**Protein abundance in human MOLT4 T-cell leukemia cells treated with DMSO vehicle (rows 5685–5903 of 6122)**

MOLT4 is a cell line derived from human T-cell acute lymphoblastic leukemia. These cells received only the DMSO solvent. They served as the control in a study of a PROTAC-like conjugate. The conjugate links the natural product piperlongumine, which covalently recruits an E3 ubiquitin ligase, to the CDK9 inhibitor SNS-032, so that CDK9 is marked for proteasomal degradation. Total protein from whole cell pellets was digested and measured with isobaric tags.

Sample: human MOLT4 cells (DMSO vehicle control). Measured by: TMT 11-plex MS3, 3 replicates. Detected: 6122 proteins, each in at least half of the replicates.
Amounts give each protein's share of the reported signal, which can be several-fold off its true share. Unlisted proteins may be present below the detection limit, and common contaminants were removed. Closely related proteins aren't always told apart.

| rank | gene | accession | name | amount (ppm) |
| --- | --- | --- | --- | --- |
| 5685 | ZSCAN26 | Q16670 | Zinc finger and SCAN domain-containing protein 26 | 1.2 |
| 5686 | SLC2A3/SLC2A14 | P11169 | Solute carrier family 2, facilitated glucose transporter member 3 | 1.2 |
| 5687 | FAS | P25445 | Tumor necrosis factor receptor superfamily member 6 | 1.2 |
| 5688 | GZF1 | Q9H116 | GDNF-inducible zinc finger protein 1 | 1.2 |
| 5689 | PER3 | P56645 | Period circadian protein homolog 3 | 1.2 |
| 5690 | SP2 | Q02086 | Transcription factor Sp2 | 1.2 |
| 5691 | WSB1 | Q9Y6I7 | WD repeat and SOCS box-containing protein 1 | 1.2 |
| 5692 | MAN2C1 | Q9NTJ4 | Alpha-mannosidase 2C1 | 1.2 |
| 5693 | MTSS2 | Q765P7 | Protein MTSS 2 | 1.1 |
| 5694 | EPC2 | Q52LR7 | Enhancer of polycomb homolog 2 | 1.1 |
| 5695 | DYNC2I1 | Q8WVS4 | Cytoplasmic dynein 2 intermediate chain 1 | 1.1 |
| 5696 | MTMR10 | Q9NXD2 | Myotubularin-related protein 10 | 1.1 |
| 5697 | TTC17 | Q96AE7 | Tetratricopeptide repeat protein 17 | 1.1 |
| 5698 | NAT1 | P18440 | Arylamine N-acetyltransferase 1 | 1.1 |
| 5699 | MNT | Q99583 | Max-binding protein MNT | 1.1 |
| 5700 | UNC119 | Q13432 | Protein unc-119 homolog A | 1.1 |
| 5701 | CTU1 | Q7Z7A3 | Cytoplasmic tRNA 2-thiolation protein 1 | 1.1 |
| 5702 | WDR59 | Q6PJI9 | GATOR2 complex protein WDR59 | 1.1 |
| 5703 | RECK | O95980 | Reversion-inducing cysteine-rich protein with Kazal motifs | 1.1 |
| 5704 | ZC3H3 | Q8IXZ2 | Zinc finger CCCH domain-containing protein 3 | 1.1 |
| 5705 | SREBF2 | Q12772 | Sterol regulatory element-binding protein 2 | 1.1 |
| 5706 | SPR | P35270 | Sepiapterin reductase | 1.1 |
| 5707 | SUV39H1 | O43463 | Histone-lysine N-methyltransferase SUV39H1 | 1.1 |
| 5708 | LSM11 | P83369 | U7 snRNA-associated Sm-like protein LSm11 | 1.1 |
| 5709 | CLIP4 | Q8N3C7 | CAP-Gly domain-containing linker protein 4 | 1.1 |
| 5710 | FOXJ2 | Q9P0K8 | Forkhead box protein J2 | 1.1 |
| 5711 | MAP3K1 | Q13233 | Mitogen-activated protein kinase kinase kinase 1 | 1.1 |
| 5712 | IFT122 | Q9HBG6 | Intraflagellar transport protein 122 homolog | 1.1 |
| 5713 | JARID2 | Q92833 | Protein Jumonji | 1.1 |
| 5714 | PXDN | Q92626 | Peroxidasin homolog | 1.1 |
| 5715 | TAF8 | Q7Z7C8 | Transcription initiation factor TFIID subunit 8 | 1.1 |
| 5716 | TRIM9 | Q9C026 | E3 ubiquitin-protein ligase TRIM9 | 1.1 |
| 5717 | AGFG2 | O95081 | Arf-GAP domain and FG repeat-containing protein 2 | 1.1 |
| 5718 | TLE4 | Q04727 | Transducin-like enhancer protein 4 | 1.1 |
| 5719 | TICRR | Q7Z2Z1 | Treslin | 1.1 |
| 5720 | PDE7A | Q13946 | High affinity 3',5'-cyclic-AMP phosphodiesterase 7A | 1.1 |
| 5721 | WDR20 | Q8TBZ3 | WD repeat-containing protein 20 | 1.1 |
| 5722 | PPP1R9B | Q96SB3 | Neurabin-2 | 1.1 |
| 5723 | CD300A | Q9UGN4 | CMRF35-like molecule 8 | 1.1 |
| 5724 | METTL15 | A6NJ78 | 12S rRNA N(4)-cytidine methyltransferase METTL15 | 1.1 |
| 5725 | CHST12 | Q9NRB3 | Carbohydrate sulfotransferase 12 | 1.1 |
| 5726 | CYLD | Q9NQC7 | Ubiquitin carboxyl-terminal hydrolase CYLD | 1.1 |
| 5727 | PLK4 | O00444 | Serine/threonine-protein kinase PLK4 | 1 |
| 5728 | CCDC77 | Q9BR77 | Coiled-coil domain-containing protein 77 | 1 |
| 5729 | FAM118A | Q9NWS6 | Protein FAM118A | 1 |
| 5730 | GNA11/GNA14 | P29992 | Guanine nucleotide-binding protein subunit alpha-11 | 1 |
| 5731 | CASP4 | P49662 | Caspase-4 | 1 |
| 5732 | FAM83D | Q9H4H8 | Protein FAM83D | 1 |
| 5733 | SPINT2 | O43291 | Kunitz-type protease inhibitor 2 | 1 |
| 5734 | CEP57 | Q86XR8 | Centrosomal protein of 57 kDa | 1 |
| 5735 | PLEKHG4 | Q58EX7 | Puratrophin-1 | 1 |
| 5736 | CPPED1 | Q9BRF8 | Serine/threonine-protein phosphatase CPPED1 | 1 |
| 5737 | PTBP2 | Q9UKA9 | Polypyrimidine tract-binding protein 2 | 1 |
| 5738 | TAF11 | Q15544 | Transcription initiation factor TFIID subunit 11 | 1 |
| 5739 | SGPP1 | Q9BX95 | Sphingosine-1-phosphate phosphatase 1 | 1 |
| 5740 | MCTS2 | A0A3B3IRV3 | Malignant T-cell-amplified sequence 2 | 1 |
| 5741 | KIF21B | O75037 | Kinesin-like protein KIF21B | 1 |
| 5742 | MPST | P25325 | 3-mercaptopyruvate sulfurtransferase | 1 |
| 5743 | COX11 | Q9Y6N1 | Cytochrome c oxidase assembly protein COX11, mitochondrial | 1 |
| 5744 | RAB12 | Q6IQ22 | Ras-related protein Rab-12 | 1 |
| 5745 | SYNJ1 | O43426 | Synaptojanin-1 | 1 |
| 5746 | TATDN3 | Q17R31 | Deoxyribonuclease TATDN3 | 1 |
| 5747 | SMAD5 | Q99717 | Mothers against decapentaplegic homolog 5 | 1 |
| 5748 | CRYBG1 | Q9Y4K1 | Beta/gamma crystallin domain-containing protein 1 | 1 |
| 5749 | TRDMT1 | O14717 | tRNA (cytosine(38)-C(5))-methyltransferase | 1 |
| 5750 | OGDHL | Q9ULD0 | 2-oxoglutarate dehydrogenase-like, mitochondrial | 1 |
| 5751 | SPDL1 | Q96EA4 | Protein Spindly | 1 |
| 5752 | NIN | Q8N4C6 | Ninein | 1 |
| 5753 | MINDY2 | Q8NBR6 | Ubiquitin carboxyl-terminal hydrolase MINDY-2 | 1 |
| 5754 | MAP4K5 | Q9Y4K4 | Mitogen-activated protein kinase kinase kinase kinase 5 | 1 |
| 5755 | SP140L | Q9H930 | Nuclear body protein SP140-like protein | 0.99 |
| 5756 | CIC | Q96RK0 | Protein capicua homolog | 0.99 |
| 5757 | INPP5F | Q9Y2H2 | Phosphatidylinositide phosphatase SAC2 | 0.98 |
| 5758 | IFIT2 | P09913 | Interferon-induced protein with tetratricopeptide repeats 2 | 0.98 |
| 5759 | NUDT4B/NUDT4 | A0A024RBG1 | Diphosphoinositol polyphosphate phosphohydrolase NUDT4B | 0.98 |
| 5760 | PANK3 | Q9H999 | Pantothenate kinase 3 | 0.98 |
| 5761 | ZMYM1 | Q5SVZ6 | Zinc finger MYM-type protein 1 | 0.97 |
| 5762 | RCCD1 | A6NED2 | RCC1 domain-containing protein 1 | 0.97 |
| 5763 | TFB1M | Q8WVM0 | Dimethyladenosine transferase 1, mitochondrial | 0.97 |
| 5764 | FCHSD2 | O94868 | F-BAR and double SH3 domains protein 2 | 0.97 |
| 5765 | KLF12 | Q9Y4X4 | Krueppel-like factor 12 | 0.97 |
| 5766 | PSMG4 | Q5JS54 | Proteasome assembly chaperone 4 | 0.97 |
| 5767 | ATF6B | Q99941 | Cyclic AMP-dependent transcription factor ATF-6 beta | 0.96 |
| 5768 | RICTOR | Q6R327 | Rapamycin-insensitive companion of mTOR | 0.96 |
| 5769 | CLDND1 | Q9NY35 | Claudin domain-containing protein 1 | 0.95 |
| 5770 | ERF | P50548 | ETS domain-containing transcription factor ERF | 0.95 |
| 5771 | SPRYD4 | Q8WW59 | SPRY domain-containing protein 4 | 0.94 |
| 5772 | PTPMT1 | Q8WUK0 | Phosphatidylglycerophosphatase and protein-tyrosine phosphatase 1 | 0.94 |
| 5773 | ZNF131 | P52739 | Zinc finger protein 131 | 0.94 |
| 5774 | MUC16 | Q8WXI7 | Mucin-16 | 0.94 |
| 5775 | RETREG2 | Q8NC44 | Reticulophagy regulator 2 | 0.94 |
| 5776 | CD34 | P28906 | Hematopoietic progenitor cell antigen CD34 | 0.93 |
| 5777 | TMEM120A | Q9BXJ8 | Transmembrane protein 120A | 0.93 |
| 5778 | RAD17 | O75943 | Cell cycle checkpoint protein RAD17 | 0.93 |
| 5779 | PLCB3 | Q01970 | 1-phosphatidylinositol 4,5-bisphosphate phosphodiesterase beta-3 | 0.93 |
| 5780 | DENND1A | Q8TEH3 | DENN domain-containing protein 1A | 0.92 |
| 5781 | ZNF771 | Q7L3S4 | Zinc finger protein 771 | 0.92 |
| 5782 | RERE | Q9P2R6 | Arginine-glutamic acid dipeptide repeats protein | 0.92 |
| 5783 | MYL6B | P14649 | Myosin light chain 6B | 0.91 |
| 5784 | ASAP2 | O43150 | Arf-GAP with SH3 domain, ANK repeat and PH domain-containing protein 2 | 0.91 |
| 5785 | MIOS | Q9NXC5 | GATOR2 complex protein MIOS | 0.9 |
| 5786 | DCAF5 | Q96JK2 | DDB1- and CUL4-associated factor 5 | 0.9 |
| 5787 | JUNB | P17275 | Transcription factor JunB | 0.9 |
| 5788 | WWP2 | O00308 | NEDD4-like E3 ubiquitin-protein ligase WWP2 | 0.89 |
| 5789 | ABCB8 | Q9NUT2 | Mitochondrial potassium channel ATP-binding subunit | 0.88 |
| 5790 | FAM20B | O75063 | Glycosaminoglycan xylosylkinase | 0.88 |
| 5791 | MIER2 | Q8N344 | Mesoderm induction early response protein 2 | 0.88 |
| 5792 | RNF168 | Q8IYW5 | E3 ubiquitin-protein ligase RNF168 | 0.87 |
| 5793 | PLEKHA5 | Q9HAU0 | Pleckstrin homology domain-containing family A member 5 | 0.87 |
| 5794 | SNAPC4 | Q5SXM2 | snRNA-activating protein complex subunit 4 | 0.87 |
| 5795 | TMEM259 | Q4ZIN3 | Membralin | 0.87 |
| 5796 | GHDC | Q8N2G8 | GH3 domain-containing protein | 0.86 |
| 5797 | NFATC1 | O95644 | Nuclear factor of activated T-cells, cytoplasmic 1 | 0.86 |
| 5798 | PJA2 | O43164 | E3 ubiquitin-protein ligase Praja-2 | 0.86 |
| 5799 | MYSM1 | Q5VVJ2 | Deubiquitinase MYSM1 | 0.86 |
| 5800 | ARMCX4 | Q5H9R4 | Armadillo repeat-containing X-linked protein 4 | 0.85 |
| 5801 | ZHX3 | Q9H4I2 | Zinc fingers and homeoboxes protein 3 | 0.85 |
| 5802 | SUV39H2 | Q9H5I1 | Histone-lysine N-methyltransferase SUV39H2 | 0.85 |
| 5803 | LXN | Q9BS40 | Latexin | 0.85 |
| 5804 | LRATD2 | Q96KN1 | Protein LRATD2 | 0.85 |
| 5805 | DIPK2A | Q8NDZ4 | Divergent protein kinase domain 2A | 0.85 |
| 5806 | TNRC6A | Q8NDV7 | Trinucleotide repeat-containing gene 6A protein | 0.85 |
| 5807 | NFKB2 | Q00653 | Nuclear factor NF-kappa-B p100 subunit | 0.85 |
| 5808 | ZZZ3 | Q8IYH5 | ZZ-type zinc finger-containing protein 3 | 0.83 |
| 5809 | IKZF2 | Q9UKS7 | Zinc finger protein Helios | 0.83 |
| 5810 | PFKFB3 | Q16875 | 6-phosphofructo-2-kinase/fructose-2,6-bisphosphatase 3 | 0.83 |
| 5811 | ZNF655 | Q8N720 | Zinc finger protein 655 | 0.83 |
| 5812 | SDK2 | Q58EX2 | Protein sidekick-2 | 0.83 |
| 5813 | MROH1 | Q8NDA8 | Maestro heat-like repeat-containing protein family member 1 | 0.83 |
| 5814 | STK11IP | Q8N1F8 | Serine/threonine-protein kinase 11-interacting protein | 0.83 |
| 5815 | PHC3 | Q8NDX5 | Polyhomeotic-like protein 3 | 0.83 |
| 5816 | NRROS | Q86YC3 | Transforming growth factor beta activator LRRC33 | 0.83 |
| 5817 | RFX3 | P48380 | Transcription factor RFX3 | 0.83 |
| 5818 | SHQ1 | Q6PI26 | Protein SHQ1 homolog | 0.83 |
| 5819 | SIK3 | Q9Y2K2 | Serine/threonine-protein kinase SIK3 | 0.83 |
| 5820 | CCDC102A | Q96A19 | Coiled-coil domain-containing protein 102A | 0.83 |
| 5821 | TUBGCP6 | Q96RT7 | Gamma-tubulin complex component 6 | 0.82 |
| 5822 | SLC20A2 | Q08357 | Sodium-dependent phosphate transporter 2 | 0.82 |
| 5823 | NPRL3 | Q12980 | GATOR1 complex protein NPRL3 | 0.82 |
| 5824 | MICALL1 | Q8N3F8 | MICAL-like protein 1 | 0.82 |
| 5825 | RIPOR2 | Q9Y4F9 | Rho family-interacting cell polarization regulator 2 | 0.81 |
| 5826 | ZNF770 | Q6IQ21 | Zinc finger protein 770 | 0.81 |
| 5827 | ITPRID2 | P28290 | Protein ITPRID2 | 0.81 |
| 5828 | KIF3C | O14782 | Kinesin-like protein KIF3C | 0.81 |
| 5829 | HYI | Q5T013 | Putative hydroxypyruvate isomerase | 0.8 |
| 5830 | RLF | Q13129 | Zinc finger protein Rlf | 0.8 |
| 5831 | FKBPL | Q9UIM3 | FK506-binding protein-like | 0.8 |
| 5832 | ACSL1 | P33121 | Long-chain-fatty-acid--CoA ligase 1 | 0.8 |
| 5833 | CD1D | P15813 | Antigen-presenting glycoprotein CD1d | 0.79 |
| 5834 | NCKAP1 | Q9Y2A7 | Nck-associated protein 1 | 0.79 |
| 5835 | XRCC2 | O43543 | DNA repair protein XRCC2 | 0.78 |
| 5836 | GIGYF1 | O75420 | GRB10-interacting GYF protein 1 | 0.78 |
| 5837 | ACAP3 | Q96P50 | Arf-GAP with coiled-coil, ANK repeat and PH domain-containing protein 3 | 0.77 |
| 5838 | FAAP100 | Q0VG06 | Fanconi anemia core complex-associated protein 100 | 0.77 |
| 5839 | MSANTD7 | A0A1W2PQ72 | Myb/SANT-like DNA-binding domain-containing protein 7 | 0.77 |
| 5840 | DCUN1D4 | Q92564 | DCN1-like protein 4 | 0.77 |
| 5841 | RAPGEF2 | Q9Y4G8 | Rap guanine nucleotide exchange factor 2 | 0.77 |
| 5842 | NXF3 | Q9H4D5 | Nuclear RNA export factor 3 | 0.76 |
| 5843 | NAPRT | Q6XQN6 | Nicotinate phosphoribosyltransferase | 0.76 |
| 5844 | ALCAM | Q13740 | CD166 antigen | 0.76 |
| 5845 | MAP3K2/MAP3K3 | Q9Y2U5 | Mitogen-activated protein kinase kinase kinase 2 | 0.75 |
| 5846 | ALMS1 | Q8TCU4 | Centrosome-associated protein ALMS1 | 0.75 |
| 5847 | RPAP2 | Q8IXW5 | Putative RNA polymerase II subunit B1 CTD phosphatase RPAP2 | 0.75 |
| 5848 | CDC6 | Q99741 | Cell division control protein 6 homolog | 0.75 |
| 5849 | MTFR1 | Q15390 | Mitochondrial fission regulator 1 | 0.74 |
| 5850 | FBRSL1 | Q9HCM7 | Fibrosin-1-like protein | 0.74 |
| 5851 | CCDC186 | Q7Z3E2 | Coiled-coil domain-containing protein 186 | 0.73 |
| 5852 | OSBPL1A | Q9BXW6 | Oxysterol-binding protein-related protein 1 | 0.73 |
| 5853 | PPM1E | Q8WY54 | Protein phosphatase 1E | 0.73 |
| 5854 | MED25 | Q71SY5 | Mediator of RNA polymerase II transcription subunit 25 | 0.72 |
| 5855 | BRD9 | Q9H8M2 | Bromodomain-containing protein 9 | 0.72 |
| 5856 | USP32 | Q8NFA0 | Ubiquitin carboxyl-terminal hydrolase 32 | 0.72 |
| 5857 | ICE1 | Q9Y2F5 | Little elongation complex subunit 1 | 0.72 |
| 5858 | LCMT2 | O60294 | tRNA wybutosine-synthesizing protein 4 | 0.72 |
| 5859 | ABL1 | P00519 | Tyrosine-protein kinase ABL1 | 0.71 |
| 5860 | NCOA7 | Q8NI08 | Nuclear receptor coactivator 7 | 0.71 |
| 5861 | RAB37 | Q96AX2 | Ras-related protein Rab-37 | 0.71 |
| 5862 | SLC9A6 | A0A0D9SGH0 | Sodium/hydrogen exchanger | 0.7 |
| 5863 | ISL2 | Q96A47 | Insulin gene enhancer protein ISL-2 | 0.7 |
| 5864 | ANKRD27 | Q96NW4 | Ankyrin repeat domain-containing protein 27 | 0.69 |
| 5865 | PALD1 | Q9ULE6 | Paladin | 0.69 |
| 5866 | ZNF146 | Q15072 | Zinc finger protein OZF | 0.69 |
| 5867 | PHF21A | Q96BD5 | PHD finger protein 21A | 0.69 |
| 5868 | SMG5 | Q9UPR3 | Nonsense-mediated mRNA decay factor SMG5 | 0.69 |
| 5869 | KIDINS220 | Q9ULH0 | Kinase D-interacting substrate of 220 kDa | 0.69 |
| 5870 | PIMREG | Q9BSJ6 | Protein PIMREG | 0.69 |
| 5871 | AHDC1 | Q5TGY3 | Transcription factor Gibbin | 0.68 |
| 5872 | KRT7/KRT8/KRT84 | P08729 | Keratin, type II cytoskeletal 7 | 0.68 |
| 5873 | TOPORS | Q9NS56 | E3 ubiquitin-protein ligase Topors | 0.68 |
| 5874 | DCAF6 | Q58WW2 | DDB1- and CUL4-associated factor 6 | 0.68 |
| 5875 | KMT2E | Q8IZD2 | Inactive histone-lysine N-methyltransferase 2E | 0.68 |
| 5876 | LMBRD1 | Q9NUN5 | Lysosomal cobalamin transport escort protein LMBD1 | 0.68 |
| 5877 | WASL | O00401 | Actin nucleation-promoting factor WASL | 0.68 |
| 5878 | CAPN15 | O75808 | Calpain-15 | 0.68 |
| 5879 | ARPP21 | Q9UBL0 | cAMP-regulated phosphoprotein 21 | 0.68 |
| 5880 | ERCC1 | P07992 | DNA excision repair protein ERCC-1 | 0.67 |
| 5881 | DGAT1 | O75907 | Diacylglycerol O-acyltransferase 1 | 0.67 |
| 5882 | ARID3B | Q8IVW6 | AT-rich interactive domain-containing protein 3B | 0.67 |
| 5883 | MIEF1 | Q9NQG6 | Mitochondrial dynamics protein MIEF1 | 0.66 |
| 5884 | PDCD7 | Q8N8D1 | Programmed cell death protein 7 | 0.66 |
| 5885 | SENP7 | Q9BQF6 | Sentrin-specific protease 7 | 0.66 |
| 5886 | STX10 | O60499 | Syntaxin-10 | 0.66 |
| 5887 | NUDT18 | Q6ZVK8 | 8-oxo-dGDP phosphatase NUDT18 | 0.66 |
| 5888 | GPATCH2 | Q9NW75 | G patch domain-containing protein 2 | 0.65 |
| 5889 | RMI2 | Q96E14 | RecQ-mediated genome instability protein 2 | 0.65 |
| 5890 | GUCY1A1 | Q02108 | Guanylate cyclase soluble subunit alpha-1 | 0.65 |
| 5891 | STXBP5 | Q5T5C0 | Syntaxin-binding protein 5 | 0.65 |
| 5892 | GPAM | Q9HCL2 | Glycerol-3-phosphate acyltransferase 1, mitochondrial | 0.64 |
| 5893 | MAP2K5 | Q13163 | Dual specificity mitogen-activated protein kinase kinase 5 | 0.64 |
| 5894 | ASXL2 | Q76L83 | Putative Polycomb group protein ASXL2 | 0.64 |
| 5895 | SNTA1 | Q13424 | Alpha-1-syntrophin | 0.63 |
| 5896 | POLM | Q9NP87 | DNA-directed DNA/RNA polymerase mu | 0.63 |
| 5897 | BLOC1S4 | Q9NUP1 | Biogenesis of lysosome-related organelles complex 1 subunit 4 | 0.62 |
| 5898 | EXO1 | Q9UQ84 | Exonuclease 1 | 0.62 |
| 5899 | CSPP1 | Q1MSJ5 | Centrosome and spindle pole-associated protein 1 | 0.62 |
| 5900 | BCL7B | Q9BQE9 | B-cell CLL/lymphoma 7 protein family member B | 0.62 |
| 5901 | CHCHD6 | Q9BRQ6 | MICOS complex subunit MIC25 | 0.62 |
| 5902 | TRMT11 | Q7Z4G4 | tRNA (guanine(10)-N(2))-methyltransferase TRMT11 | 0.62 |
| 5903 | DNAJC1 | Q96KC8 | DnaJ homolog subfamily C member 1 | 0.62 |